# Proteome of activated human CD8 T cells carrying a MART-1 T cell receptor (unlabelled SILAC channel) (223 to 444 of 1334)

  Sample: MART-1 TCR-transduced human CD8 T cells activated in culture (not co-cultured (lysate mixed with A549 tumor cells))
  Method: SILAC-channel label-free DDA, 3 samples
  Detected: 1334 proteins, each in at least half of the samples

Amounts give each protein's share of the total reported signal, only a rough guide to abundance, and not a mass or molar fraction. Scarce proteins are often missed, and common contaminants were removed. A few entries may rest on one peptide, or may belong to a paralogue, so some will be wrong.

BLOC-2 complex member HPS5 (HPS5): 0.063%; Peroxiredoxin-6 (PRDX6): 0.063%; 6-phosphogluconate dehydrogenase, decarboxylating (PGD): 0.063%; X-ray repair cross-complementing protein 5 (XRCC5): 0.06%; TNF receptor-associated factor 2 (TRAF2): 0.06%; Clathrin light chain A (CLTA): 0.06%; Pro-interleukin-16 (IL16): 0.06%; Neutral alpha-glucosidase AB (GANAB): 0.059%; Peptidyl-prolyl cis-trans isomerase FKBP1A (FKBP1A): 0.059%; Small ribosomal subunit protein uS7 (RPS5): 0.059%; Small ribosomal subunit protein eS17 (RPS17): 0.059%; Large ribosomal subunit protein eL8 (RPL7A): 0.058%; ADP-ribosylation factor 1 (ARF1): 0.058%; Acetyl-CoA acetyltransferase, mitochondrial (ACAT1): 0.058%; Small ribosomal subunit protein eS4, X isoform (RPS4X): 0.057%; Protein disulfide-isomerase A4 (PDIA4): 0.056%; Interleukin enhancer-binding factor 3 (ILF3): 0.056%; Dolichyl-diphosphooligosaccharide--protein glycosyltransferase subunit 1 (RPN1): 0.056%; Phosphatidylethanolamine-binding protein 1 (PEBP1): 0.055%; Spectrin beta chain, non-erythrocytic 1 (SPTBN1): 0.054%; Small ribosomal subunit protein eS19 (RPS19): 0.054%; T-complex protein 1 subunit zeta (CCT6A): 0.054%; T-complex protein 1 subunit eta (CCT7): 0.054%; Spectrin alpha chain, non-erythrocytic 1 (SPTAN1): 0.054%; Large ribosomal subunit protein uL18 (RPL5): 0.053%; Large ribosomal subunit protein eL18 (RPL18): 0.052%; F-actin-capping protein subunit alpha-2 (CAPZA2): 0.052%.
Eukaryotic translation initiation factor 4H (EIF4H): 0.052%; Small ribosomal subunit protein uS5 (RPS2): 0.051%; Signal transducer and activator of transcription 1-alpha/beta (STAT1): 0.051%; Acidic leucine-rich nuclear phosphoprotein 32 family member A (ANP32A): 0.051%; Large ribosomal subunit protein uL11 (RPL12): 0.051%; Far upstream element-binding protein 1 (FUBP1): 0.05%; Filamin-B (FLNB): 0.05%; Heterogeneous nuclear ribonucleoprotein Q (SYNCRIP): 0.05%; Eukaryotic translation initiation factor 1A, Y-chromosomal (EIF1AY): 0.05%; Elongation factor 1-gamma (EEF1G): 0.05%; Calponin-2 (CNN2): 0.05%; Large ribosomal subunit protein uL30 (RPL7): 0.05%; Large ribosomal subunit protein uL10 (RPLP0/RPLP0P6): 0.05%; Glutamate dehydrogenase 1, mitochondrial (GLUD1): 0.049%; Matrin-3 (MATR3): 0.049%; RNA-binding motif protein, X chromosome (RBMX): 0.049%; Proteasome subunit alpha type-1 (PSMA1): 0.049%; Inorganic pyrophosphatase 2, mitochondrial (PPA2): 0.049%; 14-3-3 protein gamma (YWHAG): 0.048%; Non-histone chromosomal protein HMG-14 (HMGN1): 0.048%; Glutathione reductase, mitochondrial (GSR): 0.048%; ATP-dependent 6-phosphofructokinase, platelet type (PFKP): 0.048%; Protein S100-A10 (S100A10): 0.047%; Actin-related protein 2/3 complex subunit 3 (ARPC3): 0.047%; Small ribosomal subunit protein eS21 (RPS21): 0.047%; Cytochrome c oxidase subunit 5A, mitochondrial (COX5A): 0.047%; Small ribosomal subunit protein eS8 (RPS8): 0.047%.
Microtubule-associated protein RP/EB family member 1 (MAPRE1): 0.047%; T-complex protein 1 subunit epsilon (CCT5): 0.046%; Transcription intermediary factor 1-beta (TRIM28): 0.046%; Nucleoside diphosphate kinase A (NME1): 0.046%; Vasodilator-stimulated phosphoprotein (VASP): 0.046%; T-complex protein 1 subunit theta (CCT8): 0.046%; Dipeptidyl peptidase 1 (CTSC): 0.046%; Ras-related protein Rab-1A (RAB1A): 0.046%; Guanine nucleotide-binding protein G(i) subunit alpha-2 (GNAI2): 0.046%; Large ribosomal subunit protein uL2 (RPL8): 0.046%; Activated RNA polymerase II transcriptional coactivator p15 (SUB1): 0.046%; Stathmin (STMN1): 0.045%; Glutathione S-transferase omega-1 (GSTO1): 0.044%; Drebrin-like protein (DBNL): 0.044%; Fermitin family homolog 3 (FERMT3): 0.044%; Cystatin-B (CSTB): 0.044%; Tubulin alpha-4A chain (TUBA4A): 0.043%; Eukaryotic initiation factor 4A-III (EIF4A3): 0.043%; Serine/threonine-protein phosphatase PP1-alpha catalytic subunit (PPP1CA): 0.043%; Solute carrier family 25 member 3 (SLC25A3): 0.043%; Purine nucleoside phosphorylase (PNP): 0.043%; Ubiquitin carboxyl-terminal hydrolase isozyme L1 (UCHL1): 0.043%; Transcription initiation factor TFIID subunit 6 (TAF6): 0.043%; Endoplasmic reticulum resident protein 29 (ERP29): 0.043%; Poly(rC)-binding protein 2 (PCBP2): 0.042%; Small ribosomal subunit protein RACK1 (RACK1): 0.042%; Hepatoma-derived growth factor (HDGF): 0.041%.
Serine hydroxymethyltransferase, mitochondrial (SHMT2): 0.041%; Splicing factor 3B subunit 1 (SF3B1): 0.041%; Na(+)/H(+) exchange regulatory cofactor NHE-RF1 (NHERF1): 0.041%; Angiogenic factor with G patch and FHA domains 1 (AGGF1): 0.041%, seen in 2 of 3; Small ribosomal subunit protein eS25 (RPS25): 0.041%; Leukocyte elastase inhibitor (SERPINB1): 0.041%; Polyadenylate-binding protein 1 (PABPC1): 0.04%; Glutathione S-transferase kappa 1 (GSTK1): 0.04%; Myosin light chain 1/3, skeletal muscle isoform (MYL1/MYL3): 0.04%; Large ribosomal subunit protein uL14 (RPL23): 0.04%; Carbamoyl-phosphate synthase [ammonia], mitochondrial (CPS1): 0.04%; MICOS complex subunit MIC60 (IMMT): 0.04%; Non-selective voltage-gated ion channel VDAC2 (VDAC2): 0.04%; Hypoxia up-regulated protein 1 (HYOU1): 0.039%; Septin-7 (SEPTIN7): 0.039%; Ras-related protein Rab-11B (RAB11B): 0.039%; Probable ATP-dependent RNA helicase DDX5 (DDX5): 0.038%; Ribonuclease inhibitor (RNH1): 0.038%; ATP-citrate synthase (ACLY): 0.038%; Unconventional myosin-Ig (MYO1G): 0.038%; Eukaryotic translation initiation factor 3 subunit A (EIF3A): 0.037%; Annexin A11 (ANXA11): 0.037%; Calpain small subunit 1 (CAPNS1): 0.037%; Small ribosomal subunit protein uS11 (RPS14): 0.037%; ATP synthase peripheral stalk subunit b, mitochondrial (ATP5PB): 0.036%; Actin-related protein 2/3 complex subunit 5 (ARPC5): 0.036%; Proteasome activator complex subunit 2 (PSME2): 0.036%.
Integrin alpha-L (ITGAL): 0.036%; Glucosidase 2 subunit beta (PRKCSH): 0.036%; KH domain-containing, RNA-binding, signal transduction-associated protein 1 (KHDRBS1): 0.035%; Cytochrome c oxidase subunit 2 (MT-CO2): 0.035%; Serine/arginine-rich splicing factor 2 (SRSF2): 0.035%; Acidic leucine-rich nuclear phosphoprotein 32 family member B (ANP32B): 0.035%; Coatomer subunit beta (COPB1): 0.035%; Small ribosomal subunit protein uS17 (RPS11): 0.035%; Cation-independent mannose-6-phosphate receptor (IGF2R): 0.035%; Adipocyte plasma membrane-associated protein (APMAP): 0.035%; Ras-related protein Rab-8A (RAB8A): 0.035%; Large ribosomal subunit protein uL1 (RPL10A): 0.034%; Protein diaphanous homolog 1 (DIAPH1): 0.033%; Large ribosomal subunit protein eL28 (RPL28): 0.033%; Receptor expression-enhancing protein 5 (REEP5): 0.033%; Septin-1 (SEPTIN1): 0.033%; Endoplasmic reticulum resident protein 44 (ERP44): 0.033%; Large ribosomal subunit protein uL16 (RPL10): 0.033%; Rho guanine nucleotide exchange factor 1 (ARHGEF1): 0.033%; HLA class I histocompatibility antigen, alpha chain G (HLA-G): 0.033%; Amino acid transporter heavy chain SLC3A2 (SLC3A2): 0.032%; Prohibitin-2 (PHB2): 0.032%; Eukaryotic translation initiation factor 4B (EIF4B): 0.032%; Carbonyl reductase [NADPH] 1 (CBR1): 0.032%; Interleukin enhancer-binding factor 2 (ILF2): 0.032%; Large ribosomal subunit protein uL22 (RPL17): 0.032%; Enhancer of rudimentary homolog (ERH): 0.032%.
Annexin A4 (ANXA4): 0.032%; Prostaglandin E synthase 3 (PTGES3): 0.032%; Large ribosomal subunit protein eL13 (RPL13): 0.031%; Histone H2A type 1-A (H2AC1/H2AX): 0.031%; Histone H1.3 (H1-3): 0.031%; Serine/arginine-rich splicing factor 6 (SRSF6): 0.031%; Small ribosomal subunit protein uS15 (RPS13): 0.031%; Large ribosomal subunit protein uL23 (RPL23A): 0.031%; Large ribosomal subunit protein uL5 (RPL11): 0.03%; Histone-binding protein RBBP4 (RBBP4): 0.03%; Dihydrolipoyllysine-residue succinyltransferase component of 2-oxoglutarate dehydrogenase complex, mitochondrial (DLST): 0.03%; 14-3-3 protein eta (YWHAH): 0.03%; 26S proteasome non-ATPase regulatory subunit 2 (PSMD2): 0.03%; Myotrophin (MTPN): 0.03%; Alanine--tRNA ligase, cytoplasmic (AARS1): 0.03%; THO complex subunit 4 (ALYREF): 0.03%; Poly [ADP-ribose] polymerase 1 (PARP1): 0.03%; Adenylate kinase 2, mitochondrial (AK2): 0.029%; Far upstream element-binding protein 2 (KHSRP): 0.029%; Large ribosomal subunit protein uL15 (RPL27A): 0.029%; Dihydrolipoyl dehydrogenase, mitochondrial (DLD): 0.029%; Brain acid soluble protein 1 (BASP1): 0.029%; Eukaryotic translation initiation factor 3 subunit H (EIF3H): 0.029%; Sideroflexin-1 (SFXN1): 0.029%; Calpain-2 catalytic subunit (CAPN2): 0.029%; Proteasome subunit alpha type-5 (PSMA5): 0.029%; C-1-tetrahydrofolate synthase, cytoplasmic (MTHFD1): 0.029%.
Trifunctional enzyme subunit alpha, mitochondrial (HADHA): 0.028%; Eukaryotic translation initiation factor 2 subunit 1 (EIF2S1): 0.028%; Nuclear mitotic apparatus protein 1 (NUMA1): 0.028%; DNA-dependent protein kinase catalytic subunit (PRKDC): 0.028%; Electron transfer flavoprotein subunit alpha, mitochondrial (ETFA): 0.028%; Large ribosomal subunit protein eL14 (RPL14): 0.028%; Adapter SH3BGRL (SH3BGRL): 0.028%; CD99 antigen (CD99): 0.028%; EH domain-containing protein 1 (EHD1): 0.028%; Acetyl-coenzyme A transporter 1 (SLC33A1): 0.027%; Stathmin-2 (STMN2): 0.027%; Guanine nucleotide-binding protein G(I)/G(S)/G(T) subunit beta-1 (GNB1): 0.027%; Proteasome subunit alpha type-7 (PSMA7): 0.027%; Fatty acid synthase (FASN): 0.027%; Inorganic pyrophosphatase (PPA1): 0.027%; ERO1-like protein alpha (ERO1A): 0.027%; Vinculin (VCL): 0.027%; Small ribosomal subunit protein uS4 (RPS9): 0.027%; Nucleobindin-1 (NUCB1): 0.026%; Cytochrome b-c1 complex subunit 1, mitochondrial (UQCRC1): 0.026%; Citrate synthase, mitochondrial (CS): 0.026%; Mucin-5AC (MUC5AC): 0.026%; Costars family protein ABRACL (ABRACL): 0.026%; Very long-chain specific acyl-CoA dehydrogenase, mitochondrial (ACADVL): 0.026%; Ras-related protein Rap-1A (RAP1A): 0.026%; Transformer-2 protein homolog beta (TRA2B): 0.026%; Dihydropyrimidinase-related protein 2 (DPYSL2): 0.026%.
Transferrin receptor protein 1 (TFRC): 0.026%, seen in 2 of 3; TATA-binding protein-associated factor 2N (TAF15): 0.026%; Bifunctional glutamate/proline--tRNA ligase (EPRS1): 0.026%; Tryptophan--tRNA ligase, cytoplasmic (WARS1): 0.026%; ADP/ATP translocase 2 (SLC25A5): 0.026%; Chromobox protein homolog 3 (CBX3): 0.026%; Eukaryotic translation initiation factor 2 subunit 3 (EIF2S3/EIF2S3B): 0.025%; Ribosome-binding protein 1 (RRBP1): 0.025%; Aldo-keto reductase family 1 member C1 (AKR1C1): 0.025%; Aspartate aminotransferase, mitochondrial (GOT2): 0.025%; Heterogeneous nuclear ribonucleoprotein A0 (HNRNPA0): 0.025%; Delta(3,5)-Delta(2,4)-dienoyl-CoA isomerase, mitochondrial (ECH1): 0.025%; Ras GTPase-activating protein-binding protein 1 (G3BP1): 0.025%; Polyadenylate-binding protein 2 (PABPN1): 0.025%; Hsp90 co-chaperone Cdc37 (CDC37): 0.025%; Prosaposin (PSAP): 0.025%; Small ubiquitin-related modifier 1 (SUMO1): 0.025%; Integrin beta-1 (ITGB1): 0.025%; Galectin-3 (LGALS3): 0.025%; Bridge-like lipid transfer protein family member 3A (BLTP3A): 0.025%; Guanine deaminase (GDA): 0.025%; Small ribosomal subunit protein eS28 (RPS28): 0.025%; Ras-related protein Rab-7a (RAB7A): 0.024%; Mediator of RNA polymerase II transcription subunit 13 (MED13): 0.024%; Vesicle-associated membrane protein-associated protein A (VAPA): 0.024%; Signal recognition particle 14 kDa protein (SRP14): 0.024%; Nucleosome assembly protein 1-like 4 (NAP1L4): 0.024%.
Thioredoxin reductase 1, cytoplasmic (TXNRD1): 0.024%; Microtubule-associated protein 4 (MAP4): 0.024%; Jupiter microtubule associated homolog 1 (JPT1): 0.024%; T-cell surface antigen CD2 (CD2): 0.024%; Ras-related protein Rab-10 (RAB10): 0.024%; ATP synthase F(1) complex subunit delta, mitochondrial (ATP5F1D): 0.024%.